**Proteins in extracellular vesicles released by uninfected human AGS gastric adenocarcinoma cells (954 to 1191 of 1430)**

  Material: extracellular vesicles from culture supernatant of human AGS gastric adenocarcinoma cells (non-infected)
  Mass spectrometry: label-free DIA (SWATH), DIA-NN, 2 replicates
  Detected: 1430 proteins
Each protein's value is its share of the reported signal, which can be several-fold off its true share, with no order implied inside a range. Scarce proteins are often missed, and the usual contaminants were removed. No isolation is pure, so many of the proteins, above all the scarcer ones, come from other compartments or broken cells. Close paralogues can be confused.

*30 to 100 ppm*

| Gene | Description | Annotated in |
| --- | --- | --- |
| ABCC1 | Multidrug resistance-associated protein 1 | cell membrane and basolateral cell membrane |
| ABCE1 | ATP-binding cassette sub-family E member 1 | cytoplasm and mitochondrion |
| ADAM17 | Disintegrin and metalloproteinase domain-containing protein 17 | cell membrane |
| ADGRG1 | Adhesion G-protein coupled receptor G1 | cell membrane and secreted |
| ADSS2 | Adenylosuccinate synthetase isozyme 2 | cytoplasm and mitochondrion |
| AFDN | Afadin | cell junction and adherens junction |
| AK2 | Adenylate kinase 2, mitochondrial | mitochondrion |
| ALCAM | CD166 antigen | cell membrane and cell projection |
| ALDH16A1 | Aldehyde dehydrogenase family 16 member A1 |  |
| API5 | Apoptosis inhibitor 5 | nucleus and cytoplasm |
| ARL8B | ADP-ribosylation factor-like protein 8B | late endosome membrane and lysosome |
| B4GALT5 | Beta-1,4-galactosyltransferase 5 | Golgi |
| BAX | Apoptosis regulator BAX | mitochondrion and cytoplasm |
| BLVRA | Biliverdin reductase A | cytoplasm and cytosol |
| BMPR2 | Bone morphogenetic protein receptor type-2 | cell membrane |
| BRK1 | Protein BRICK1 | cytoplasm and cytoskeleton |
| CAPZB | F-actin-capping protein subunit beta | cytoplasm and cytoskeleton |
| CARS1 | Cysteine--tRNA ligase, cytoplasmic | cytoplasm |
| CBX3 | Chromobox protein homolog 3 | nucleus |
| CD44 | CD44 antigen | cell membrane and cell projection |
| CLTB | Clathrin light chain B | cytoplasmic vesicle membrane and membrane |
| CLUH | Clustered mitochondria protein homolog | cytoplasm and cytoplasmic granule |
| COL6A1 | Collagen alpha-1(VI) chain | secreted and extracellular space |
| CPD | Carboxypeptidase D | cell membrane |
| CSNK1A1 | Casein kinase I isoform alpha | cytoplasm and cytoskeleton |
| CSNK1G3 | Casein kinase I isoform gamma-3 | cytoplasm |
| CTSB | Cathepsin B | lysosome and melanosome |
| CTSD | Cathepsin D | lysosome and melanosome |
| CUL4B | Cullin-4B | cytoplasm and nucleus |
| CUL5 | Cullin-5 | nucleus |
| CXADR | Coxsackievirus and adenovirus receptor | cell membrane and basolateral cell membrane |
| DCPS | m7GpppX diphosphatase | cytoplasm and nucleus |
| DDB2 | DNA damage-binding protein 2 | nucleus and chromosome |
| DDX5 | Probable ATP-dependent RNA helicase DDX5 | nucleus and nucleolus |
| DIAPH1 | Protein diaphanous homolog 1 | cell membrane and cell projection |
| DNAJB11 | DnaJ homolog subfamily B member 11 | endoplasmic reticulum |
| DPP3 | Dipeptidyl peptidase 3 | cytoplasm and cytosol |
| DPYSL3 | Dihydropyrimidinase-related protein 3 | cytoplasm and cell projection |
| DRG1 | Developmentally-regulated GTP-binding protein 1 | nucleus and cytoplasm |
| EIF3I | Eukaryotic translation initiation factor 3 subunit I | cytoplasm |
| EIF4E | Eukaryotic translation initiation factor 4E | cytoplasm and p-body |
| EMG1 | Ribosomal RNA small subunit methyltransferase NEP1 | nucleus and nucleolus |
| EPB41L2 | Band 4.1-like protein 2 | cytoplasm and cytoskeleton |
| EPHB2 | Ephrin type-B receptor 2 | cell membrane and cell projection |
| EPHB4 | Ephrin type-B receptor 4 | cell membrane |
| ETF1 | Eukaryotic peptide chain release factor subunit 1 | cytoplasm |
| EXOSC6 | Exosome complex component MTR3 | cytoplasm and nucleus |
| FKBP4 | Peptidyl-prolyl cis-trans isomerase FKBP4 | cytoplasm and cytosol |
| FN3KRP | Ketosamine-3-kinase |  |
| FSCN1 | Fascin | cytoplasm and cytosol |
| FSTL3 | Follistatin-related protein 3 | secreted and nucleus |
| FTH1 | Ferritin heavy chain | cytoplasm and lysosome |
| FUCA2 | Plasma alpha-L-fucosidase | secreted |
| GALNT7 | N-acetylgalactosaminyltransferase 7 | Golgi |
| GCA | Grancalcin | cytoplasm and cytoplasmic granule membrane |
| GCLC | Glutamate--cysteine ligase catalytic subunit |  |
| GLA | Alpha-galactosidase A | lysosome |
| GLB1 | Beta-galactosidase | lysosome and cytoplasm |
| GOT2 | Aspartate aminotransferase, mitochondrial | mitochondrion and cell membrane |
| H1-10 | Histone H1.10 | nucleus and chromosome |
| H2AX | Histone H2AX | nucleus and chromosome |
| HDGF | Hepatoma-derived growth factor | nucleus and cytoplasm |
| HNRNPM | Heterogeneous nuclear ribonucleoprotein M | nucleus and nucleolus |
| HNRNPUL1 | Heterogeneous nuclear ribonucleoprotein U-like protein 1 | nucleus |
| HSPBP1 | Hsp70-binding protein 1 |  |
| IARS2 | Isoleucine--tRNA ligase, mitochondrial | mitochondrion |
| IDH3A | Isocitrate dehydrogenase [NAD] subunit alpha, mitochondrial | mitochondrion |
| ILF3 | Interleukin enhancer-binding factor 3 | nucleus and nucleolus |
| ILKAP | Integrin-linked kinase-associated serine/threonine phosphatase 2C | cytoplasm |
| IPO5 | Importin-5 | cytoplasm and nucleus |
| IPO7 | Importin-7 | cytoplasm and nucleus |
| ISG15 | Ubiquitin-like protein ISG15 | cytoplasm and secreted |
| ITCH | E3 ubiquitin-protein ligase Itchy homolog | cell membrane and cytoplasm |
| KIAA2013 | Uncharacterized protein KIAA2013 | membrane |
| KPNA2 | Importin subunit alpha-1 | cytoplasm and nucleus |
| KRAS | GTPase KRas | cell membrane and endomembrane system |
| LRBA | Lipopolysaccharide-responsive and beige-like anchor protein | cell membrane and endoplasmic reticulum |
| LSM4 | U6 snRNA-associated Sm-like protein LSm4 | nucleus |
| LTA4H | Leukotriene A-4 hydrolase | cytoplasm |
| LYPLA2 | Acyl-protein thioesterase 2 | cytoplasm |
| MAN2A1 | Alpha-mannosidase 2 | Golgi |
| MAT2A | S-adenosylmethionine synthase isoform type-2 |  |
| MCM4 | DNA replication licensing factor MCM4 | nucleus and chromosome |
| METTL1 | tRNA (guanine-N(7)-)-methyltransferase | nucleus |
| MOB1B/MOB1A | MOB kinase activator 1B | cytoplasm and nucleus |
| NAA35 | N-alpha-acetyltransferase 35, NatC auxiliary subunit | cytoplasm |
| NAP1L4 | Nucleosome assembly protein 1-like 4 | nucleus and cytoplasm |
| NAPA | Alpha-soluble NSF attachment protein | cell membrane |
| NAPG | Gamma-soluble NSF attachment protein | membrane and Golgi |
| NIPSNAP2 | Protein NipSnap homolog 2 | mitochondrion |
| NIT2 | Omega-amidase NIT2 | cytoplasm |
| NMT1 | Glycylpeptide N-tetradecanoyltransferase 1 | cytoplasm and cytosol |
| NSUN2 | RNA cytosine C(5)-methyltransferase NSUN2 | nucleus and nucleolus |
| NUP205 | Nuclear pore complex protein Nup205 | nucleus and nuclear pore complex |
| OLA1 | Obg-like ATPase 1 | cytoplasm and nucleus |
| OPLAH | 5-oxoprolinase | cytoplasm and cytosol |
| PAFAH1B2 | Platelet-activating factor acetylhydrolase IB subunit alpha2 | cytoplasm |
| PARK7 | Parkinson disease protein 7 | cell membrane and cytoplasm |
| PDLIM1 | PDZ and LIM domain protein 1 | cytoplasm and cytoskeleton |
| PEBP1 | Phosphatidylethanolamine-binding protein 1 | cytoplasm |
| PEF1 | Peflin | cytoplasm and endoplasmic reticulum |
| PFKM | ATP-dependent 6-phosphofructokinase, muscle type | cytoplasm |
| PGAM5 | Serine/threonine-protein phosphatase PGAM5, mitochondrial | mitochondrion |
| PGM1 | Phosphoglucomutase-1 | cytoplasm |
| PGM2 | Phosphopentomutase | cytoplasm and cytosol |
| PLRG1 | Pleiotropic regulator 1 | nucleus |
| PLXNA1 | Plexin-A1 | cell membrane |
| PMM2 | Phosphomannomutase 2 | cytoplasm |
| PNKP | Bifunctional polynucleotide phosphatase/kinase | nucleus and chromosome |
| POLR1C | DNA-directed RNA polymerases I and III subunit RPAC1 | nucleus and nucleolus |
| POLR2B | DNA-directed RNA polymerase II subunit RPB2 | nucleus |
| PRAG1 | Inactive tyrosine-protein kinase PRAG1 | cytoplasm and cell junction |
| PRKCSH | Glucosidase 2 subunit beta | endoplasmic reticulum |
| PSAP | Prosaposin | lysosome and secreted |
| PSMD12 | 26S proteasome non-ATPase regulatory subunit 12 |  |
| PSME4 | Proteasome activator complex subunit 4 | cytoplasm and cytosol |
| PSPH | Phosphoserine phosphatase | cytoplasm and cytosol |
| PTPN11 | Tyrosine-protein phosphatase non-receptor type 11 | cytoplasm and nucleus |
| PTPRK | Receptor-type tyrosine-protein phosphatase kappa | cell junction and adherens junction |
| RAB8B | Ras-related protein Rab-8B | cell membrane and cytoplasmic vesicle |
| RHOF | Rho-related GTP-binding protein RhoF | cell membrane and cytoplasm |
| RPS12 | Small ribosomal subunit protein eS12 | cytoplasm and nucleus |
| RPS19 | Small ribosomal subunit protein eS19 | cytoplasm and nucleus |
| SBDS | Ribosome maturation protein SBDS | cytoplasm and nucleus |
| SEC13 | Protein SEC13 homolog | cytoplasmic vesicle and copii-coated vesicle membrane |
| SEC22B | Vesicle-trafficking protein SEC22b | endoplasmic reticulum and Golgi |
| SEC23IP | SEC23-interacting protein | cytoplasmic vesicle and copii-coated vesicle membrane |
| SEPTIN2 | Septin-2 | cytoplasm and cytoskeleton |
| SEPTIN8 | Septin-8 | cytoplasm and cytoskeleton |
| SHMT1 | Serine hydroxymethyltransferase, cytosolic | cytoplasm |
| SLC16A1 | Monocarboxylate transporter 1 | cell membrane and basolateral cell membrane |
| SMS | Spermine synthase |  |
| SNRNP40 | U5 small nuclear ribonucleoprotein 40 kDa protein | nucleus |
| SNTB1 | Beta-1-syntrophin | cell membrane and sarcolemma |
| SNX2 | Sorting nexin-2 | early endosome membrane and cell projection |
| SNX33 | Sorting nexin-33 | cytoplasm and cytosol |
| SRP68 | Signal recognition particle subunit SRP68 | cytoplasm and nucleus |
| SRP9 | Signal recognition particle 9 kDa protein | cytoplasm |
| SRPK1 | SRSF protein kinase 1 | cytoplasm and nucleus |
| SRRT | Serrate RNA effector molecule homolog | nucleus and nucleoplasm |
| ST13P4 | Putative protein FAM10A4 | cytoplasm |
| STK24 | Serine/threonine-protein kinase 24 | cytoplasm and nucleus |
| STRAP | Serine-threonine kinase receptor-associated protein | cytoplasm and nucleus |
| SUPT16H | FACT complex subunit SPT16 | nucleus and chromosome |
| SURF4 | Surfeit locus protein 4 | endoplasmic reticulum and Golgi |
| TAGLN | Transgelin | cytoplasm |
| TANC1 | Protein TANC1 | postsynaptic density |
| TBCD | Tubulin-specific chaperone D | cell junction and tight junction |
| TES | Testin | cytoplasm and cell junction |
| THOC5 | THO complex subunit 5 | nucleus and cytoplasm |
| THOC7 | THO complex subunit 7 | cytoplasm and nucleus |
| TMEM63A | Mechanosensitive cation channel TMEM63A | lysosome and early endosome membrane |
| TMEM9 | Proton-transporting V-type ATPase complex assembly regulator TMEM9 | lysosome and late endosome membrane |
| TRAPPC1 | Trafficking protein particle complex subunit 1 | Golgi and endoplasmic reticulum |
| TRIM25 | E3 ubiquitin/ISG15 ligase TRIM25 | cytoplasm and stress granule |
| TRIM56 | E3 ubiquitin-protein ligase TRIM56 | cytoplasm |
| TTYH2 | Protein tweety homolog 2 | cell membrane |
| TWF1 | Twinfilin-1 | cytoplasm and cytoskeleton |
| UGGT1 | UDP-glucose:glycoprotein glucosyltransferase 1 | endoplasmic reticulum |
| USP9X | Ubiquitin carboxyl-terminal hydrolase 9X | cytoplasm and cytosol |
| VAMP3 | Vesicle-associated membrane protein 3 | early endosome membrane and recycling endosome membrane |
| VPS29 | Vacuolar protein sorting-associated protein 29 | cytoplasm and membrane |
| WDR6 | tRNA (34-2'-O)-methyltransferase regulator WDR6 | cytoplasm |
| YWHAH | 14-3-3 protein eta |  |

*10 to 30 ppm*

| Symbol | Name | Annotated in |
| --- | --- | --- |
| ABCC4 | ATP-binding cassette sub-family C member 4 | basolateral cell membrane and apical cell membrane |
| ACY1 | Aminoacylase-1 | cytoplasm |
| ATP11A | Phospholipid-transporting ATPase IH | cell membrane and early endosome |
| ATP2C1 | Calcium-transporting ATPase type 2C member 1 | Golgi |
| ATP5F1B | ATP synthase F(1) complex subunit beta, mitochondrial | mitochondrion |
| BAG2 | BAG family molecular chaperone regulator 2 |  |
| BAIAP2 | BAR/IMD domain-containing adapter protein 2 | cytoplasm and membrane |
| CACYBP | Calcyclin-binding protein | nucleus and cytoplasm |
| CARM1 | Histone-arginine methyltransferase CARM1 | nucleus and cytoplasm |
| CBR1 | Carbonyl reductase [NADPH] 1 | cytoplasm |
| CD276 | CD276 antigen | membrane |
| CDC37 | Hsp90 co-chaperone Cdc37 | cytoplasm |
| CHST14 | Carbohydrate sulfotransferase 14 | Golgi |
| CTPS1 | CTP synthase 1 | cytoplasm and cytosol |
| DAG1 | Dystroglycan 1 | secreted and extracellular space |
| DDX23 | Probable ATP-dependent RNA helicase DDX23 | nucleus and chromosome |
| DDX27 | Probable ATP-dependent RNA helicase DDX27 | nucleus and nucleolus |
| DNM1L | Dynamin-1-like protein | cytoplasm and cytosol |
| EFNB1 | Ephrin-B1 | cell membrane and membrane raft |
| ELP1 | Elongator complex protein 1 | cytoplasm and nucleus |
| ESYT2 | Extended synaptotagmin-2 | cell membrane and endoplasmic reticulum |
| FUBP1 | Far upstream element-binding protein 1 | nucleus |
| FURIN | Furin | Golgi and cell membrane |
| G3BP1 | Ras GTPase-activating protein-binding protein 1 | cytoplasm and cytosol |
| GAPVD1 | GTPase-activating protein and VPS9 domain-containing protein 1 | membrane and endosome |
| GOLGA7 | Golgin subfamily A member 7 | Golgi |
| GSK3A | Glycogen synthase kinase-3 alpha |  |
| GYG1 | Glycogenin-1 | cytoplasm and nucleus |
| HADH | Hydroxyacyl-coenzyme A dehydrogenase, mitochondrial | mitochondrion |
| HECTD3 | E3 ubiquitin-protein ligase HECTD3 | cytoplasm and perinuclear region |
| HMGB3 | High mobility group protein B3 | nucleus and chromosome |
| IGBP1 | Immunoglobulin-binding protein 1 | cytoplasm |
| ISOC2 | Isochorismatase domain-containing protein 2 | cytoplasm and nucleus |
| ITGB6 | Integrin beta-6 | cell membrane and cell junction |
| KHDRBS1 | KH domain-containing, RNA-binding, signal transduction-associated protein 1 | nucleus and cytoplasm |
| LAP3 | Cytosol aminopeptidase | cytoplasm |
| LMAN2 | Vesicular integral-membrane protein VIP36 | endoplasmic reticulum and Golgi |
| MARCKSL1 | MARCKS-related protein | cytoplasm and cytoskeleton |
| MAT2B | Methionine adenosyltransferase 2 subunit beta |  |
| MGAT2 | Alpha-1,6-mannosyl-glycoprotein 2-beta-N-acetylglucosaminyltransferase | Golgi |
| MPZL1 | Myelin protein zero-like protein 1 | membrane |
| MSLN | Mesothelin | cell membrane and Golgi |
| MST1R | Macrophage-stimulating protein receptor | membrane |
| NCL | Nucleolin | nucleus and nucleolus |
| NHSL3 | NHS-like protein 3 |  |
| NPEPL1 | Probable aminopeptidase NPEPL1 |  |
| NT5C2 | Cytosolic purine 5'-nucleotidase | cytoplasm and cytosol |
| NTN1 | Netrin-1 | secreted and cytoplasm |
| NUDT4 | Diphosphoinositol polyphosphate phosphohydrolase 2 | cytoplasm |
| NUP160 | Nuclear pore complex protein Nup160 | nucleus and nuclear pore complex |
| NUP43 | Nucleoporin Nup43 | chromosome and centromere |
| NUP98 | Nuclear pore complex protein Nup98-Nup96 | nucleus and nuclear pore complex |
| PCDH7 | Protocadherin-7 | cell membrane |
| PDHA1 | Pyruvate dehydrogenase E1 component subunit alpha, somatic form, mitochondrial | mitochondrion |
| PFKL | ATP-dependent 6-phosphofructokinase, liver type | cytoplasm |
| PKP4 | Plakophilin-4 | cell junction and desmosome |
| PSMG2 | Proteasome assembly chaperone 2 | nucleus |
| PTK2 | Focal adhesion kinase 1 | cell junction and focal adhesion |
| PTTG1IP | Pituitary tumor-transforming gene 1 protein-interacting protein | membrane and cytoplasm |
| PURA | Transcriptional activator protein Pur-alpha | nucleus |
| RABGGTA | Geranylgeranyl transferase type-2 subunit alpha |  |
| RPL28 | Large ribosomal subunit protein eL28 | cytoplasm |
| RPL9 | Large ribosomal subunit protein uL6 | cytoplasm |
| S100A13 | Protein S100-A13 | cytoplasm and secreted |
| SCFD1 | Sec1 family domain-containing protein 1 | cytoplasm and endoplasmic reticulum |
| SET | Protein SET | cytoplasm and cytosol |
| SMC3 | Structural maintenance of chromosomes protein 3 | nucleus and chromosome |
| STRN3 | Striatin-3 | cytoplasm and membrane |
| TAOK1 | Serine/threonine-protein kinase TAO1 | cytoplasm |
| TENM3 | Teneurin-3 | cell membrane and cell projection |
| TMED4 | Transmembrane emp24 domain-containing protein 4 | endoplasmic reticulum |
| TUBGCP2 | Gamma-tubulin complex component 2 | cytoplasm and cytoskeleton |
| TUBGCP3 | Gamma-tubulin complex component 3 | cytoplasm and cytoskeleton |
| UBA3 | NEDD8-activating enzyme E1 catalytic subunit |  |